Title: 5576737, Cytosol aminopeptidase domain-containing protein in Aedes aegypti [A0A1S4F3D0]

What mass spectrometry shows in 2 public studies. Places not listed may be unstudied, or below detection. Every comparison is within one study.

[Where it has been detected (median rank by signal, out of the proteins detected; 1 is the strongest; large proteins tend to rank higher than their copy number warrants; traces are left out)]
embryo (Aedes aegypti with Wolbachia pipientis)	#20 of 1000 (1 study)
testis (Aedes aegypti with Wolbachia pipientis)	#280 of 2400 (1 study)
Aag-2 cells	#940 of 1400 (1 study)

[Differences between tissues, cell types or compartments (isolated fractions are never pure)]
early embryo vs testis, in Aedes aegypti: 3.7x higher (n=3)